Title: Os04g0623800 – Aminomethyltransferase, Oryza sativa

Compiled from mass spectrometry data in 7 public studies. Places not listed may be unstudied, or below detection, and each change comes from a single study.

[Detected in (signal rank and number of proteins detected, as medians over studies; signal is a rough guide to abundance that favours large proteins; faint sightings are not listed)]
leaf: #47 of 6200 (5 studies, 27 to 310)
seedling: #64 of 4200 (1 study)
shoot (Oryza sativa with Rhizoctonia solani): #160 of 4300 (1 study)
leaf (Oryza sativa with Schizotetranychus oryzae): #63 of 510 (1 study)
shoot: #210 of 4300 (1 study)
seed: #1500 of 6000 (1 study)

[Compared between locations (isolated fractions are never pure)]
seed vs leaf — Oryza sativa — 5.2× lower (n=3)